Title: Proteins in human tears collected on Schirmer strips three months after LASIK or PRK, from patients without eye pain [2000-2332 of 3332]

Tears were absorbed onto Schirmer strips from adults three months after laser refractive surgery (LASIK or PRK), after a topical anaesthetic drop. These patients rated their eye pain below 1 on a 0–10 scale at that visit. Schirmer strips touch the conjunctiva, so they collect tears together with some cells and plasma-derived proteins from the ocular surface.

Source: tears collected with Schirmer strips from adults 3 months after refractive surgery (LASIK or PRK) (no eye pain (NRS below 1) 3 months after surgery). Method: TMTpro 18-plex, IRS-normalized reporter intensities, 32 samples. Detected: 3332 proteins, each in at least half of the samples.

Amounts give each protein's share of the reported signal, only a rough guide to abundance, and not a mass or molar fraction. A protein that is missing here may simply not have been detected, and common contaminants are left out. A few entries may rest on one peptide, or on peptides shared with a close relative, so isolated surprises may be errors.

rank,symbol,amount (ppm),detected in
2000,CCS,16,32/32
2001,PSMG4,16,21/32
2002,LIN7C,16,32/32
2003,ARHGAP12,16,32/32
2004,ADD3,16,32/32
2005,COPS7A,16,32/32
2006,GNS,16,32/32
2007,MAGOH,16,32/32
2008,PRPF19,16,32/32
2009,TSFM,16,22/32
2010,PLEKHS1,16,32/32
2011,AFG3L2,16,22/32
2012,PARP1,16,32/32
2013,NOLC1,16,32/32
2014,CYB5A,16,22/32
2015,ALDH6A1,16,32/32
2016,MTPN,16,32/32
2017,FAM98C,15,32/32
2018,CUL4A,15,32/32
2019,BAX,15,32/32
2020,FBXO7,15,32/32
2021,PTPRF,15,32/32
2022,GALNT10,15,21/32
2023,CD151,15,32/32
2024,HIBCH,15,32/32
2025,ADGRG6,15,32/32
2026,ZZEF1,15,32/32
2027,ASPSCR1,15,32/32
2028,DPP9,15,32/32
2029,METTL26,15,22/32
2030,RAB5B,15,32/32
2031,GNPNAT1,15,32/32
2032,TUBA1C,15,32/32
2033,F13A1,15,32/32
2034,CKB,15,32/32
2035,USP8,15,32/32
2036,IGLV2-11,15,32/32
2037,HLA-DPA1,15,32/32
2038,IGHV3-9,15,32/32
2039,APOC3,15,32/32
2040,DDR1,15,32/32
2041,ELAVL1,15,32/32
2042,HYI,15,32/32
2043,PCBP2,15,32/32
2044,TAB1,15,32/32
2045,PPP2CB,15,32/32
2046,IGHV4-39,15,32/32
2047,SELL,15,32/32
2048,ACYP2,15,32/32
2049,RPLP1,15,21/32
2050,SHBG,15,32/32
2051,F10,14,32/32
2052,ARHGEF2,14,32/32
2053,SNRNP70,14,32/32
2054,RPL27A,14,32/32
2055,LLGL2,14,32/32
2056,ERAP2,14,32/32
2057,CASP6,14,32/32
2058,EXOC4,14,32/32
2059,PLCD1,14,32/32
2060,ZYX,14,22/32
2061,SLC25A12,14,32/32
2062,OSBPL1A,14,32/32
2063,SEC63,14,32/32
2064,DHRS1,14,32/32
2065,TRIP6,14,32/32
2066,BAIAP2L1,14,32/32
2067,STX7,14,32/32
2068,CRTAC1,14,32/32
2069,TBC1D2,14,32/32
2070,SNRPD3,14,32/32
2071,IGFBP6,14,32/32
2072,SRP68,14,32/32
2073,UFL1,14,32/32
2074,PPM1L,14,32/32
2075,TMEM165,14,32/32
2076,SRSF4,14,32/32
2077,NENF,14,32/32
2078,IGLV5-39,14,32/32
2079,PCOLCE,14,32/32
2080,PPM1H,14,32/32
2081,SGPL1,14,32/32
2082,ATP6V1F,14,32/32
2083,TPK1,14,32/32
2084,WDR77,14,32/32
2085,APOL2,14,32/32
2086,MAP2K3,14,32/32
2087,CHMP2B,14,32/32
2088,SLC14A1,14,21/32
2089,ISY1,14,21/32
2090,AAMP,14,22/32
2091,TMEM63A,14,32/32
2092,PTPRC,14,32/32
2093,UQCRFS1,14,32/32
2094,CARM1,14,32/32
2095,TMED3,14,32/32
2096,SNX18,14,32/32
2097,EPS15,14,32/32
2098,NEBL,14,32/32
2099,PARP9,14,32/32
2100,ISG20,13,32/32
2101,CIAO3,13,32/32
2102,DHX15,13,32/32
2103,USP4,13,32/32
2104,PIR,13,32/32
2105,RAB8A,13,32/32
2106,COPS6,13,32/32
2107,SLC25A1,13,32/32
2108,PSMF1,13,32/32
2109,RARRES2,13,32/32
2110,CASK,13,32/32
2111,GET4,13,32/32
2112,NCK1,13,32/32
2113,STXBP5,13,32/32
2114,METAP1,13,32/32
2115,AFDN,13,32/32
2116,SLC35C1,13,32/32
2117,H2AC4,13,22/32
2118,FKBP15,13,32/32
2119,HGFAC,13,32/32
2120,CYB5B,13,32/32
2121,RUFY1,13,32/32
2122,RALB,13,21/32
2123,PKP1,13,32/32
2124,SMAP,13,22/32
2125,ANO1,13,32/32
2126,ABI1,13,32/32
2127,TNPO2,13,32/32
2128,TMED9,13,32/32
2129,GNA11,13,32/32
2130,PPP1R12A,13,32/32
2131,MAPK14,13,32/32
2132,NUBP1,13,32/32
2133,PSMB5,13,32/32
2134,RABEP1,13,32/32
2135,ATG5,13,32/32
2136,ARSA,13,32/32
2137,NUDT3,13,32/32
2138,NMES1,13,32/32
2139,HTATIP2,13,32/32
2140,ASCC3,13,32/32
2141,MLPH,13,32/32
2142,HMGCL,13,32/32
2143,PACSIN3,13,32/32
2144,NUDT21,13,32/32
2145,GPLD1,13,32/32
2146,CHI3L1,13,32/32
2147,ERBB2,13,22/32
2148,LARP1,13,32/32
2149,CD38,13,32/32
2150,EXOC3,13,32/32
2151,A0A0G2JRQ6,13,32/32
2152,SLC5A1,13,32/32
2153,CAPRIN1,12,32/32
2154,MAN2B2,12,32/32
2155,ARHGAP35,12,32/32
2156,DAPP1,12,32/32
2157,NDUFB10,12,32/32
2158,NUDT12,12,32/32
2159,COPG2,12,22/32
2160,PHYKPL,12,32/32
2161,NEDD4L,12,32/32
2162,CYBB,12,32/32
2163,NUP54,12,32/32
2164,RIPK3,12,32/32
2165,BCAS3,12,32/32
2166,GPRC5A,12,32/32
2167,ACE,12,32/32
2168,SYTL4,12,32/32
2169,MMP8,12,32/32
2170,CDK5,12,32/32
2171,MTHFS,12,22/32
2172,NUDCD1,12,32/32
2173,IGLV7-46,12,32/32
2174,CASP8,12,32/32
2175,CETN2,12,32/32
2176,CNPY2,12,32/32
2177,IGFBP2,12,32/32
2178,SPCS3,12,21/32
2179,HLCS,12,32/32
2180,CREG1,12,21/32
2181,KIF1C,12,32/32
2182,ACOT13,12,32/32
2183,SORT1,12,32/32
2184,PKN2,12,22/32
2185,SRSF3,12,32/32
2186,PLBD1,12,32/32
2187,KLK10,12,22/32
2188,HACD3,12,32/32
2189,B3GNT7,12,21/32
2190,ACADSB,12,32/32
2191,RNASE3,12,32/32
2192,CAPN9,12,32/32
2193,NDUFV1,12,32/32
2194,ST14,12,32/32
2195,QPRT,12,32/32
2196,AAMDC,12,32/32
2197,CLIP1,12,32/32
2198,LSM6,12,32/32
2199,CHP1,12,32/32
2200,YAP1,12,22/32
2201,CLIC4,12,32/32
2202,GSK3A,12,22/32
2203,DDX5,12,22/32
2204,TOMM34,12,32/32
2205,REPS1,12,32/32
2206,MAN2C1,12,32/32
2207,HIKESHI,12,32/32
2208,KIAA0513,12,32/32
2209,A0A0J9YY99,12,32/32
2210,DPM1,12,32/32
2211,IGHV3-20,12,32/32
2212,RRAS2,12,22/32
2213,UBE2M,11,32/32
2214,EPB41L3,11,22/32
2215,OGFR,11,32/32
2216,SEH1L,11,32/32
2217,EIF2B3,11,32/32
2218,ANKRD13A,11,32/32
2219,API5,11,22/32
2220,PADI1,11,32/32
2221,SF3B6,11,32/32
2222,CUTA,11,32/32
2223,HOOK1,11,32/32
2224,SDCBP2,11,32/32
2225,CNPY3,11,22/32
2226,PRCP,11,32/32
2227,DNAJC9,11,22/32
2228,EXOC1,11,32/32
2229,S100A16,11,32/32
2230,IMPACT,11,32/32
2231,VILL,11,32/32
2232,TNFSF13,11,32/32
2233,DIS3L2,11,32/32
2234,PRKCI,11,32/32
2235,CLDN7,11,32/32
2236,UBQLN1,11,32/32
2237,HSD17B11,11,32/32
2238,DNAJC8,11,32/32
2239,SNRNP200,11,22/32
2240,TP53I11,11,22/32
2241,SDR16C5,11,22/32
2242,FHL2,11,32/32
2243,PRKD2,11,32/32
2244,KPNA6,11,32/32
2245,COX5B,11,32/32
2246,TMEM33,11,32/32
2247,SEC23IP,11,32/32
2248,HNRNPA0,11,32/32
2249,VPS33A,11,32/32
2250,CEACAM8,11,32/32
2251,ALDH2,11,32/32
2252,SSR4,11,32/32
2253,RAE1,11,32/32
2254,BID,11,32/32
2255,BZW2,11,32/32
2256,RBMX,11,32/32
2257,PYCR3,11,22/32
2258,SH3PXD2B,11,32/32
2259,ADAP1,11,22/32
2260,NT5E,11,32/32
2261,F9,11,32/32
2262,PHKB,11,32/32
2263,AARSD1,11,32/32
2264,DLGAP4,11,32/32
2265,ELOC,11,21/32
2266,AKT2,11,32/32
2267,RAB3GAP1,11,32/32
2268,OARD1,11,22/32
2269,MAP2K6,10,32/32
2270,MON2,10,32/32
2271,EDF1,10,22/32
2272,PICALM,10,32/32
2273,PPP6R1,10,21/32
2274,MCU,10,32/32
2275,VPS26B,10,32/32
2276,ITGA2,10,32/32
2277,RPL37,10,32/32
2278,RPA1,10,32/32
2279,SERPINB9,10,32/32
2280,TMX4,10,32/32
2281,ELMO3,10,32/32
2282,FAM3C,10,32/32
2283,C4orf33,10,32/32
2284,ANK3,10,32/32
2285,KHSRP,10,22/32
2286,ELP3,10,32/32
2287,HLA-B,10,32/32
2288,PPM1F,10,32/32
2289,ROCK1,10,32/32
2290,BPGM,10,32/32
2291,ZC3H15,10,32/32
2292,ITPKC,10,22/32
2293,CAPN7,10,32/32
2294,ATP6V0D1,10,32/32
2295,MYO1B,10,22/32
2296,ABCD3,10,32/32
2297,AP3M1,10,22/32
2298,NAGLU,10,32/32
2299,MOB4,10,22/32
2300,KIFBP,10,32/32
2301,EFL1,10,32/32
2302,FLOT1,10,32/32
2303,TMX3,10,21/32
2304,PON2,10,32/32
2305,RBM8A,10,22/32
2306,SAE1,10,32/32
2307,DENND1B,10,32/32
2308,ABRAXAS2,9.9,21/32
2309,CPA4,9.9,32/32
2310,SMAD2,9.8,32/32
2311,CCZ1B,9.8,32/32
2312,IRAK4,9.8,22/32
2313,GNA13,9.8,32/32
2314,QPCT,9.8,32/32
2315,SRM,9.7,22/32
2316,MAPK9,9.7,32/32
2317,PKP3,9.7,32/32
2318,BIN3,9.6,32/32
2319,MYD88,9.6,32/32
2320,UBE2H,9.6,32/32
2321,HTT,9.6,32/32
2322,NDUFA13,9.6,32/32
2323,TTC9,9.6,32/32
2324,ACBD3,9.5,32/32
2325,PANK2,9.5,32/32
2326,COMMD10,9.5,32/32
2327,ENPP4,9.5,32/32
2328,ATP5MF,9.5,21/32
2329,FKBP9,9.5,22/32
2330,PRKCZ,9.5,32/32
2331,COMMD2,9.5,32/32
2332,SGSH,9.5,32/32